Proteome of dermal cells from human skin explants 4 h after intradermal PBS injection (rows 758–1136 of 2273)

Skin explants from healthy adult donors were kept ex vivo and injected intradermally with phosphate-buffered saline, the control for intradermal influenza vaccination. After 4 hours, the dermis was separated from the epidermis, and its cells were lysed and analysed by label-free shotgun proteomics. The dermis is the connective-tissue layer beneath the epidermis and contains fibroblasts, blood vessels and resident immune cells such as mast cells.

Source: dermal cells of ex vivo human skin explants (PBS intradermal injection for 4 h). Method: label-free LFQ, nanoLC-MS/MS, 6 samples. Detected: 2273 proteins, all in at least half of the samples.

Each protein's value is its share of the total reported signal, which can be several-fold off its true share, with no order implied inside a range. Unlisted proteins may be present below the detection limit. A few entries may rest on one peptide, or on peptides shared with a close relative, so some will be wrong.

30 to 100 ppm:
ACAD9
ACAT1
ACAT2
ACO1
ACOT9
ACTR1A
ADD3
ADSS2
AGO1
AGO2
AK4
ALCAM
ALDH1B1
AMY2B/AMY2A
ANK1
ANP32E
ANXA3
ARCN1
ARF1/ARF3/ARF5
ARFGAP2
ARL8B
ARPC1B
ATAD3A/ATAD3B/ATAD3C
ATIC
ATP1B3
ATP5MG
ATP5PO
BLOC1S3
C11orf68
C3
CALML3
CAVIN2
CBR3
CCT4
CD1B
CD36
CEACAM1/CEACAM8/CEACAM5
CHD4/CHD5
CLIC2
CLIP1
CNDP2
COPS4
CORO1A
CORO7
CPOX
CPSF1
CPT1A
CSNK1A1/CSNK1A1L
CSTB
CTBP1
CYB5R1
DDX1
DDX5
DDX6
DECR1
DHRS7
DIAPH2
DLG1
DNAJB11
DPP3
DUSP23
DYNLL1/DYNLL2
DYNLRB1/DYNLRB2
ECI1
EEF1B2
EIF2S1
EIF3E
EIF3L
EIF4A3
ELAVL1
FAM98C
FASN
FBLL1
FCGR2B/FCGR2C
FNTA
FYCO1
G3BP1
GALK1
GATM
GBP1
GCN1
GLMP
GMPS
GNAI1
GNAI3
GNG12
GOLGA2
GOLGB1
GPI
GPS1
GPX1
GSR
H3C15/H3-4/H3-3A/…
HACD3
HADH
HARS1/HARS2
HDHD3
HEBP2
HEXA
HIP1
HLA-F
HMOX1
HNRNPA2B1
HNRNPA3
HNRNPC/HNRNPCL4/HNRNPCL1/…
HNRNPH1
HSPA12B
HSPA2
HSPE1
IARS1
IARS2
IBA57
IFITM3/IFITM2
IGHA1/IGHA2
IGHM
IGKC
IQGAP2
ISYNA1
KDSR
KIF5B
KPNA4
KRT77
LAMC1
LANCL1
LEMD2
LMAN2
LPCAT2
LSS
LUC7L2
MACF1
MAP1S
MATR3
ME2
MGST3
MIA3
MIF
MPST
MTA2
MYG1
MYH14
MYO1G
NAGLU
NAPA/NAPB
NARS1
NCCRP1
NCLN
NDUFA9
NDUFS2
NDUFV1
NEK9
NES
NIT2
NOMO1/NOMO3/NOMO2
NSF
NUP93
ORM2
P3H3
PA2G4
PBDC1
PCYT1A/PCYT1B
PDGFRB
PDHB
PDIA4
PEA15
PES1
PFDN2
PLD3
PPIB
PPM1F
PPP2R2A/PPP2R2C/PPP2R2D
PPP4C
PREP
PRPF19
PSMB4
PSMB8
PSMC2
PSMC3
PSMC5
PSMC6
PSMD11
PSMD12
PTGES3
PTGR1
PTPN1
PURA
PYCARD
QARS1
RAB21
RAB5B
RAB7A
RAP1GDS1
RARS1
RBBP4/RBBP7
RBPJ
RENBP
RPIA
RPL13A/RPL13AP3
RPL6
RPRD1B
RPS3
RPS4X
RTRAF
SACM1L
SCRN2
SEC13
SEC61G
SEPTIN10
SEPTIN11/SEPTIN6
SFXN1
SH3BGRL3
SH3BP1
SH3GL1/SH3GL2
SHPK
SLC44A2
SNRPD3
SORD
SPR
SRRT
SRSF7
STING1
STOM
STXBP2
SUCLG2
SUSD2
SYNE2
TACSTD2
TAP1
TECR
TFG
TGM3
THRAP3
TKFC
TM9SF3
TMED7
TMED9
TMEM205
TMEM33
TMT1A
TNPO2
TTLL12
TUBB6
TWF1
U2SURP
UBA2
UBE2Z
UFL1
UPF1
UQCRB
USP14
VTI1B
YKT6
YWHAB

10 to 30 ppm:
ACLY
ACOT1/ACOT2
ACTA2/ACTG2
AGL
ALDH18A1
ALDH3A2/ALDH3B2/ALDH3B1
ALYREF
AP1G1
APEX1
APPL1
ARF6
ARPC3
ARSA
ASL
ASS1
ATP6V0D1
BLVRA
C8orf82
CAD
CCT6A
CDIPT
CLU
COASY
COMMD3
COTL1
CSTF1
CUTC
CYBC1
DCTPP1
DDB2
DEK
DLAT
DNAJC13
DNM1L
DYNC1LI1/DYNC1LI2
EBP
EFTUD2
EIF2B4
EIF2S2
EIF5B
ERC1/ERC2
ETFDH
EVPL/EVPLL
EXOSC7
FAM120A
FAM98B
FKBP15
FKBP4
FTO
FUCA1
GCA
GET3
GMPPB
GSTM2
GTF2I/GTF2IRD2/GTF2IRD2B
HGS
HSD17B12
HSD17B8
HSPBP1
IKBKG
ILVBL
IPO7
IRGQ
LGALS9/LGALS9C/LGALS9B
MNDA
MRPL39
MYO6
NAA15/NAA16
NECAP2
NGFR
NIPSNAP1
NOP2
NSFL1C
OSTF1
PACSIN3
PAICS
PAIP1
PARVA
PAXX
PCCA
PDCD10
PDPR
PHYHD1
PLAA
PLXNB2
POF1B
PPFIBP1
PRG2
PRX
PSPC1
PTK2
PTK7
RAB18
RAD21/RAD21L1
RETREG2
RPS2
RRAGA/RRAGB
RRM2B/RRM2
RTCB
SARS2
SEC63
SEPTIN9
SERPINB12
SF3A1
SH3BGRL
SLC25A1
SLFN5
SMC1A
SNAPIN
SPAG9/MAPK8IP3
STX12
SYNJ2BP
TGFBI
THUMPD1
TIMM13
TJP1
TMEM63A
TMPO
TRIP6
TSNAX
UBTF
VASP
WARS1
WDR13
XPNPEP2
XPO1
ZBTB20